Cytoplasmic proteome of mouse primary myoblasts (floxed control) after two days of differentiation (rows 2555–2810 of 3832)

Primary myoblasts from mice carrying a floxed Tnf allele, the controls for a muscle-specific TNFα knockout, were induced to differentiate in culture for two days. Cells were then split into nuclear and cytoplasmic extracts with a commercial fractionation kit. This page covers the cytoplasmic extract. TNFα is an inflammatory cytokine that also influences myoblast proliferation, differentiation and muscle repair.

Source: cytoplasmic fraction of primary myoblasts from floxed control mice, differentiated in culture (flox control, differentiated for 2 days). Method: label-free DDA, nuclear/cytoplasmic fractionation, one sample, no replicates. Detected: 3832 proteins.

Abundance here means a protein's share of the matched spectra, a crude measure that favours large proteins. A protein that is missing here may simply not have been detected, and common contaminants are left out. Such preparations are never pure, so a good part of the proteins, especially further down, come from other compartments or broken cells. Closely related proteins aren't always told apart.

rank,gene name,description,share (ppm),known location
2555,Tgfb3,Transforming growth factor beta-3 proprotein,100,secreted and extracellular space
2556,Sdf2,Stromal cell-derived factor 2,100,secreted
2557,Gnpat,Dihydroxyacetone phosphate acyltransferase,100,peroxisome
2558,Clpb,Mitochondrial disaggregase,100,mitochondrion
2559,Rbx1,E3 ubiquitin-protein ligase RBX1,100,cytoplasm and nucleus
2560,Ndufb8,"NADH dehydrogenase [ubiquinone] 1 beta subcomplex subunit 8, mitochondrial",100,mitochondrion
2561,Mical2,[F-actin]-monooxygenase MICAL2,100,cytoplasm and nucleus
2562,Cttnbp2nl,CTTNBP2 N-terminal-like protein,100,cell projection and lamellipodium
2563,Acot13,Acyl-coenzyme A thioesterase 13,100,cytoplasm and cytosol
2564,Ccdc43,Coiled-coil domain-containing protein 43,100,
2565,Washc1,WASH complex subunit 1,100,early endosome membrane and recycling endosome membrane
2566,Ndufb10,NADH dehydrogenase [ubiquinone] 1 beta subcomplex subunit 10,100,mitochondrion
2567,Mrps18b,Small ribosomal subunit protein mS40,100,mitochondrion
2568,Adgrl2,Adhesion G protein-coupled receptor L2,100,postsynaptic cell membrane
2569,Pcolce,Procollagen C-endopeptidase enhancer 1,100,secreted
2570,Steap3,Metalloreductase STEAP3,100,endosome membrane
2571,Alg5,Dolichyl-phosphate beta-glucosyltransferase,100,endoplasmic reticulum
2572,Ubfd1,Ubiquitin domain-containing protein UBFD1,100,
2573,Dut,Deoxyuridine 5'-triphosphate nucleotidohydrolase,100,nucleus
2574,Msra,Mitochondrial peptide methionine sulfoxide reductase,100,mitochondrion and cytoplasm
2575,Mrpl16,Large ribosomal subunit protein uL16m,100,mitochondrion
2576,Synpo,Synaptopodin,100,cytoplasm and cytoskeleton
2577,Tmem62,Transmembrane protein 62,100,membrane
2578,Yes1,Tyrosine-protein kinase Yes,100,cell membrane and cytoplasm
2579,Upf2,Regulator of nonsense transcripts 2,100,cytoplasm and perinuclear region
2580,Cdkn1b,Cyclin-dependent kinase inhibitor 1B,100,nucleus and cytoplasm
2581,Lipa,Lysosomal acid lipase/cholesteryl ester hydrolase,100,lysosome
2582,Sumf1,Formylglycine-generating enzyme,100,endoplasmic reticulum
2583,Msmo1,Methylsterol monooxygenase 1,100,endoplasmic reticulum
2584,Mcu,"Calcium uniporter protein, mitochondrial",100,mitochondrion
2585,Glipr2,Golgi-associated plant pathogenesis-related protein 1,100,Golgi
2586,Atp6v1f,V-type proton ATPase subunit F,100,cytoplasmic vesicle and secretory vesicle
2587,Ndufc2,NADH dehydrogenase [ubiquinone] 1 subunit C2,100,mitochondrion
2588,Rps7,Small ribosomal subunit protein eS7,100,cytoplasm and cytoskeleton
2589,Maob,Amine oxidase [flavin-containing] B,100,mitochondrion
2590,Aprt,Adenine phosphoribosyltransferase,100,cytoplasm
2591,Znrd2,Protein ZNRD2,100,cytoplasm
2592,Glt8d1,Glycosyltransferase 8 domain-containing protein 1,100,membrane
2593,Hacd3,Very-long-chain (3R)-3-hydroxyacyl-CoA dehydratase 3,100,endoplasmic reticulum
2594,Ezr,Ezrin,100,apical cell membrane and cell projection
2595,Mrps7,Small ribosomal subunit protein uS7m,100,mitochondrion
2596,Homer3,Homer protein homolog 3,100,cytoplasm and postsynaptic density
2597,Ccdc124,Coiled-coil domain-containing protein 124,100,cytoplasm and cytoskeleton
2598,Rbm8a,RNA-binding protein 8A,100,nucleus and cytoplasm
2599,Mrpl13,Large ribosomal subunit protein uL13m,100,mitochondrion
2600,Actl6a,Actin-like protein 6A,100,nucleus
2601,Mrps26,Small ribosomal subunit protein mS26,100,mitochondrion
2602,Mtif2,"Translation initiation factor IF-2, mitochondrial",100,mitochondrion
2603,Ssr1,Translocon-associated protein subunit alpha,100,endoplasmic reticulum
2604,Plxdc2,Plexin domain-containing protein 2,100,membrane
2605,Suox,"Sulfite oxidase, mitochondrial",100,mitochondrion
2606,Ifih1,Interferon-induced helicase C domain-containing protein 1,100,cytoplasm and nucleus
2607,Phldb1,Pleckstrin homology-like domain family B member 1,100,
2608,Slc15a4,Solute carrier family 15 member 4,100,lysosome and endosome membrane
2609,Dcxr,L-xylulose reductase,100,membrane and apical cell membrane
2610,Tm7sf3,Transmembrane 7 superfamily member 3,100,cell membrane
2611,Nt5c3a,Cytosolic 5'-nucleotidase 3A,100,cytoplasm
2612,Chm,Rab proteins geranylgeranyltransferase component A 1,100,cytoplasm and cytosol
2613,Klhl9,Kelch-like protein 9,100,
2614,Ggps1,Geranylgeranyl pyrophosphate synthase,100,cytoplasm and perinuclear region
2615,Gstz1,Maleylacetoacetate isomerase,100,cytoplasm
2616,Glmp,Glycosylated lysosomal membrane protein,100,lysosome
2617,Rpl21,Large ribosomal subunit protein eL21,100,cytoplasm and cytosol
2618,Cox6a1,"Cytochrome c oxidase subunit 6A1, mitochondrial",100,mitochondrion
2619,Mtch1,Mitochondrial carrier homolog 1,100,mitochondrion
2620,Hip1,Huntingtin-interacting protein 1,100,cytoplasm and nucleus
2621,Pfdn1,Prefoldin subunit 1,100,
2622,Mtmr3,"Phosphatidylinositol-3,5-bisphosphate 3-phosphatase MTMR3",100,cytoplasm and cytosol
2623,Endod1,Endonuclease domain-containing 1 protein,100,secreted
2624,Ndufa12,NADH dehydrogenase [ubiquinone] 1 alpha subcomplex subunit 12,100,mitochondrion
2625,Smap1,Stromal membrane-associated protein 1,100,cell membrane
2626,Phldb2,Pleckstrin homology-like domain family B member 2,100,cytoplasm and membrane
2627,Cpt1c,Palmitoyl thioesterase CPT1C,100,synapse and cell projection
2628,Atg4b,Cysteine protease ATG4B,100,cytoplasm and cytosol
2629,Ndufs6,"NADH dehydrogenase [ubiquinone] iron-sulfur protein 6, mitochondrial",100,mitochondrion
2630,Slc2a1,"Solute carrier family 2, facilitated glucose transporter member 1",100,cell membrane and photoreceptor inner segment
2631,Mrpl46,Large ribosomal subunit protein mL46,100,mitochondrion
2632,Arpc5l,Actin-related protein 2/3 complex subunit 5-like protein,100,cytoplasm and cytoskeleton
2633,Ist1,IST1 homolog,100,cytoplasmic vesicle and cytoplasm
2634,Nudt9,"ADP-ribose pyrophosphatase, mitochondrial",100,mitochondrion
2635,Rae1,mRNA export factor,100,cytoplasm and nucleus
2636,Srp14,Signal recognition particle 14 kDa protein,100,cytoplasm
2637,Osgep,tRNA N6-adenosine threonylcarbamoyltransferase,100,cytoplasm and nucleus
2638,Tut7,Terminal uridylyltransferase 7,100,cytoplasm
2639,Dhrs4,Dehydrogenase/reductase SDR family member 4,100,peroxisome
2640,Cnp,"2',3'-cyclic-nucleotide 3'-phosphodiesterase",100,membrane and melanosome
2641,Dusp3,Dual specificity protein phosphatase 3,100,nucleus and cytoplasm
2642,Lrrc40,Leucine-rich repeat-containing protein 40,100,
2643,Kif1c,Kinesin-like protein KIF1C,100,cytoplasm and cytoskeleton
2644,Akr1e2,"1,5-anhydro-D-fructose reductase",100,cytoplasm
2645,Atp5mf,"ATP synthase F(0) complex subunit f, mitochondrial",100,mitochondrion
2646,Bmper,BMP-binding endothelial regulator protein,100,secreted
2647,Snx17,Sorting nexin-17,100,cytoplasm and early endosome
2648,Ppp1cb,Serine/threonine-protein phosphatase PP1-beta catalytic subunit,100,cytoplasm and nucleus
2649,Sfpq,"Splicing factor, proline- and glutamine-rich",100,nucleus and cytoplasm
2650,Rpl31,Large ribosomal subunit protein eL31,100,cytoplasm
2651,Styxl2,Serine/threonine/tyrosine-interacting-like protein 2,100,cytoplasm and myofibril
2652,Spg7,Mitochondrial inner membrane m-AAA protease component paraplegin,100,mitochondrion
2653,Reep5,Receptor expression-enhancing protein 5,100,endoplasmic reticulum and sarcoplasmic reticulum membrane
2654,Map1lc3a,Microtubule-associated protein 1 light chain 3 alpha,100,endomembrane system and cytoplasmic vesicle
2655,Diaph2,Protein diaphanous homolog 2,100,
2656,Tubgcp3,Gamma-tubulin complex component 3,100,cytoplasm and cytoskeleton
2657,Dhx9,ATP-dependent RNA helicase A,100,nucleus and nucleoplasm
2658,Pkn1,Serine/threonine-protein kinase N1,100,cytoplasm and nucleus
2659,Trappc4,Trafficking protein particle complex subunit 4,100,postsynaptic cell membrane and Golgi
2660,Snap29,Synaptosomal-associated protein 29,100,cytoplasm and Golgi
2661,Riok1,Serine/threonine-protein kinase RIO1,100,cytoplasm and cytosol
2662,Supv3l1,"ATP-dependent RNA helicase SUPV3L1, mitochondrial",100,nucleus and mitochondrion
2663,Lama1,Laminin subunit alpha-1,100,secreted and extracellular space
2664,Stmn1,Stathmin,100,cytoplasm and cytoskeleton
2665,Rnaset2b,Ribonuclease T2-B,100,secreted and lysosome
2666,Ergic3,Endoplasmic reticulum-Golgi intermediate compartment protein 3,84,endoplasmic reticulum and Golgi
2667,Agpat4,1-acyl-sn-glycerol-3-phosphate acyltransferase delta,84,endoplasmic reticulum
2668,Bop1,Ribosome biogenesis protein BOP1,84,nucleus and nucleolus
2669,Wbp2,WW domain-binding protein 2,84,cytoplasm and nucleus
2670,Mtx2,Metaxin-2,84,mitochondrion
2671,Mrpl53,Large ribosomal subunit protein mL53,84,mitochondrion
2672,Fam234a,Protein FAM234A,84,membrane
2673,Dnajb6,DnaJ homolog subfamily B member 6,84,cytoplasm and perinuclear region
2674,Pdcd6,Programmed cell death protein 6,84,endoplasmic reticulum and cytoplasmic vesicle
2675,Pecam1,Platelet endothelial cell adhesion molecule,84,cell membrane and membrane raft
2676,Ttc39b,Tetratricopeptide repeat protein 39B,84,
2677,Maea,E3 ubiquitin-protein transferase MAEA,84,cytoplasm and nucleus
2678,Elp6,Elongator complex protein 6,84,cytoplasm and nucleus
2679,Vps4a,Vacuolar protein sorting-associated protein 4A,84,late endosome membrane and midbody
2680,Tgoln1,Trans-Golgi network integral membrane protein 1,84,cell membrane and Golgi
2681,Rpa3,Replication protein A 14 kDa subunit,84,nucleus
2682,Lpar1,Lysophosphatidic acid receptor 1,84,cell surface and cell membrane
2683,Tmem11,"Transmembrane protein 11, mitochondrial",84,mitochondrion
2684,Ltbp2,Latent-transforming growth factor beta-binding protein 2,84,secreted and extracellular space
2685,Ocrl,Inositol polyphosphate 5-phosphatase OCRL,84,cytoplasmic vesicle and phagosome membrane
2686,Unc119b,Protein unc-119 homolog B,84,cell projection and cilium
2687,Mindy1,Ubiquitin carboxyl-terminal hydrolase MINDY-1,84,
2688,Chchd3,MICOS complex subunit Mic19,84,mitochondrion and cytoplasm
2689,Pdcd4,Programmed cell death protein 4,84,nucleus and cytoplasm
2690,Fcgrt,IgG receptor FcRn large subunit p51,84,cell membrane and endosome membrane
2691,Tap1,Antigen peptide transporter 1,84,endoplasmic reticulum
2692,Ncdn,Neurochondrin,84,cytoplasm and cytosol
2693,Map3k4,Mitogen-activated protein kinase kinase kinase 4,84,cytoplasm and perinuclear region
2694,Gcdh,"Glutaryl-CoA dehydrogenase, mitochondrial",84,mitochondrion
2695,Qtrt2,Queuine tRNA-ribosyltransferase accessory subunit 2,84,cytoplasm and mitochondrion
2696,Pacs1,Phosphofurin acidic cluster sorting protein 1,84,Golgi
2697,Coq8b,"Atypical kinase COQ8B, mitochondrial",84,mitochondrion and cytoplasm
2698,Trmt112,Multifunctional methyltransferase subunit TRM112-like protein,84,nucleus and nucleoplasm
2699,Ccdc51,Mitochondrial potassium channel,84,mitochondrion
2700,Nfu1,"NFU1 iron-sulfur cluster scaffold homolog, mitochondrial",84,mitochondrion and cytoplasm
2701,Golph3,Golgi phosphoprotein 3,84,Golgi and mitochondrion
2702,Lpcat1,Lysophosphatidylcholine acyltransferase 1,84,endoplasmic reticulum and Golgi
2703,Ufc1,Ubiquitin-fold modifier-conjugating enzyme 1,84,
2704,Fam136a,Protein FAM136A,84,
2705,Akr1b10,aldose reductase,84,
2706,Ikbkg,NF-kappa-B essential modulator,84,cytoplasm and nucleus
2707,Nherf1,Na(+)/H(+) exchange regulatory cofactor NHE-RF1,84,cytoplasm and apical cell membrane
2708,Stx2,Syntaxin-2,84,membrane
2709,Tmt1a,UbiE1,84,
2710,Cnrip1,CB1 cannabinoid receptor-interacting protein 1,84,
2711,Cdipt,CDP-diacylglycerol--inositol 3-phosphatidyltransferase,84,endoplasmic reticulum and cell membrane
2712,Plpp1,Phospholipid phosphatase 1,84,cell membrane and apical cell membrane
2713,Glrx5,"Glutaredoxin-related protein 5, mitochondrial",84,mitochondrion
2714,Commd7,COMM domain-containing protein 7,84,cytoplasmic vesicle
2715,Coa7,Cytochrome c oxidase assembly factor 7,84,mitochondrion
2716,Extl2,Exostosin-like 2,84,endoplasmic reticulum
2717,Ppm1b,Protein phosphatase 1B,84,cytoplasm and cytosol
2718,Man1c1,"alpha-1,2-Mannosidase",84,
2719,Pam16,Mitochondrial import inner membrane translocase subunit TIM16,84,mitochondrion
2720,Ensa,Alpha-endosulfine,84,cytoplasm
2721,Tmem165,Putative divalent cation/proton antiporter TMEM165,84,Golgi
2722,Cox6c,Cytochrome c oxidase subunit 6C,84,mitochondrion
2723,Scly,Selenocysteine lyase,84,cytoplasm and cytosol
2724,Trmt10c,tRNA methyltransferase 10 homolog C,84,mitochondrion
2725,Rnf25,E3 ubiquitin-protein ligase RNF25,84,cytoplasm
2726,Psmd10,26S proteasome non-ATPase regulatory subunit 10,84,cytoplasm and nucleus
2727,Ranbp2,E3 SUMO-protein ligase RanBP2,84,nucleus and nuclear pore complex
2728,Rpl35a,Large ribosomal subunit protein eL33,84,cytoplasm
2729,Rps27,Small ribosomal subunit protein eS27,84,cytoplasm and nucleus
2730,Mrpl3,Large ribosomal subunit protein uL3m,84,mitochondrion
2731,Selenof,Selenoprotein F,84,endoplasmic reticulum
2732,Rap1b,Ras-related protein Rap-1b,84,cell membrane and cytoplasm
2733,Ndufa4,Cytochrome c oxidase subunit NDUFA4,84,mitochondrion
2734,Kgd4,Alpha-ketoglutarate dehydrogenase component 4,84,mitochondrion
2735,Hdac6,Protein deacetylase HDAC6,84,cytoplasm and cytoskeleton
2736,H2az1,Histone H2A.Z,84,nucleus and chromosome
2737,Cbfb,Core-binding factor subunit beta,84,nucleus
2738,Syvn1,E3 ubiquitin-protein ligase synoviolin,84,endoplasmic reticulum
2739,Atp6v0a2,V-type proton ATPase 116 kDa subunit a 2,84,cell membrane and endosome membrane
2740,Smyd5,Protein-lysine N-trimethyltransferase SMYD5,84,cytoplasm
2741,Iscu,Iron-sulfur cluster assembly enzyme ISCU,84,mitochondrion
2742,Sppl2a,Signal peptide peptidase-like 2A,84,late endosome membrane and lysosome
2743,C1qtnf5,Complement C1q tumor necrosis factor-related protein 5,84,secreted
2744,Sh3bgrl3,SH3 domain-binding glutamic acid-rich-like protein 3,84,cytoplasm and cytosol
2745,Uqcrq,Cytochrome b-c1 complex subunit 8,84,mitochondrion
2746,Banf1,Barrier-to-autointegration factor,84,nucleus and chromosome
2747,Uqcrh,"Cytochrome b-c1 complex subunit 6, mitochondrial",84,mitochondrion
2748,Fundc2,FUN14 domain-containing protein 2,84,mitochondrion and nucleus
2749,Acp1,Low molecular weight phosphotyrosine protein phosphatase,84,cytoplasm
2750,Degs1,Sphingolipid delta(4)-desaturase DES1,84,mitochondrion and endoplasmic reticulum
2751,Slc5a3,Sodium/myo-inositol cotransporter,84,apical cell membrane and basolateral cell membrane
2752,B2m,Beta-2-microglobulin,84,secreted
2753,Tmem119,Transmembrane protein 119,84,cell membrane and cytoplasm
2754,Hint2,Adenosine 5'-monophosphoramidase HINT2,84,mitochondrion
2755,Sar1a,Small COPII coat GTPase SAR1A,84,endoplasmic reticulum and Golgi
2756,Dhfr,Dihydrofolate reductase,84,mitochondrion and cytoplasm
2757,Mtatp6,ATP synthase F(0) complex subunit a,84,mitochondrion
2758,Iah1,Isoamyl acetate-hydrolyzing esterase 1 homolog,84,
2759,Myl9,Myosin regulatory light polypeptide 9,84,cytoplasm and cytoskeleton
2760,Apbb2,Amyloid beta precursor protein binding family B member 2,84,endoplasmic reticulum and Golgi
2761,Ogfod1,Prolyl 3-hydroxylase OGFOD1,84,cytoplasm and nucleus
2762,Adprs,ADP-ribosylhydrolase ARH3,84,nucleus and cytoplasm
2763,Slc35a1,CMP-sialic acid transporter,84,Golgi
2764,Ttyh3,Protein tweety homolog 3,84,cell membrane
2765,Tatdn1,Deoxyribonuclease TATDN1,84,nucleus
2766,Phkb,Phosphorylase b kinase regulatory subunit beta,84,cell membrane
2767,Aftph,Aftiphilin,84,cytoplasm and perinuclear region
2768,Armc6,Armadillo repeat-containing protein 6,84,
2769,Sumf2,Inactive C-alpha-formylglycine-generating enzyme 2,84,endoplasmic reticulum
2770,Swi5,DNA repair protein SWI5 homolog,84,nucleus
2771,Phyhd1,Phytanoyl-CoA dioxygenase domain-containing protein 1,84,
2772,Appl2,DCC-interacting protein 13-beta,84,early endosome membrane and nucleus
2773,Mcmbp,Mini-chromosome maintenance complex-binding protein,84,nucleus
2774,Abhd14b,Putative protein-lysine deacylase ABHD14B,84,cytoplasm and nucleus
2775,Adi1,Acireductone dioxygenase,84,cytoplasm and nucleus
2776,Fis1,Mitochondrial fission 1 protein,84,mitochondrion and peroxisome
2777,Ube2f,NEDD8-conjugating enzyme UBE2F,84,
2778,Nol3,Nucleolar protein 3,84,cytoplasm and mitochondrion
2779,Stx6,Syntaxin-6,84,Golgi and recycling endosome membrane
2780,Diablo,Diablo IAP-binding mitochondrial protein,84,mitochondrion and cytoplasm
2781,Echdc1,Ethylmalonyl-CoA decarboxylase,84,cytoplasm and cytosol
2782,Hddc2,5'-deoxynucleotidase HDDC2,84,
2783,F3,Tissue factor,84,membrane
2784,Myd88,Myeloid differentiation primary response protein MyD88,84,cytoplasm and nucleus
2785,Camlg,Guided entry of tail-anchored proteins factor CAMLG,84,endoplasmic reticulum
2786,Upp1,Uridine phosphorylase 1,84,
2787,Sms,Spermine synthase,84,
2788,Pam,Peptidyl-glycine alpha-amidating monooxygenase,84,cytoplasmic vesicle and secretory vesicle membrane
2789,Cpe,Carboxypeptidase E,84,cytoplasmic vesicle and secretory vesicle
2790,Babam1,BRISC and BRCA1-A complex member 1,84,cytoplasm and nucleus
2791,Csf1,Macrophage colony-stimulating factor 1,84,cell membrane and secreted
2792,Cfap418,Cilia- and flagella-associated protein 418,84,cytoplasm and photoreceptor inner segment
2793,Tmem65,Transmembrane protein 65,84,cell membrane and mitochondrion
2794,Phactr4,Phosphatase and actin regulator 4,84,cytoplasm and cell projection
2795,Arhgdib,Rho GDP-dissociation inhibitor 2,84,cytoplasm and cytosol
2796,Cd34,Hematopoietic progenitor cell antigen CD34,84,membrane
2797,Ifit3,Interferon-induced protein with tetratricopeptide repeats 3,84,cytoplasm and mitochondrion
2798,Wwc2,Protein WWC2,84,cytoplasm and cytosol
2799,Cbr2,Carbonyl reductase [NADPH] 2,84,mitochondrion
2800,C3,Complement C3,84,secreted and cell surface
2801,Ggct,Gamma-glutamylcyclotransferase,84,
2802,Aldh1a1,Aldehyde dehydrogenase 1A1,84,cytoplasm and cytosol
2803,Tmem263,Transmembrane protein 263,84,membrane
2804,Elp4,Elongator complex protein 4,84,cytoplasm and nucleus
2805,Slc30a7,Zinc transporter 7,84,Golgi and cytoplasmic vesicle
2806,Gltp,Glycolipid transfer protein,84,cytoplasm
2807,Rabgef1,Rab5 GDP/GTP exchange factor,84,cytoplasm and early endosome
2808,Slc7a5,Large neutral amino acids transporter small subunit 1,84,apical cell membrane and cell membrane
2809,Prpsap1,Phosphoribosyl pyrophosphate synthase-associated protein 1,84,
2810,Akap9,A-kinase anchor protein 9,84,Golgi and cytoplasm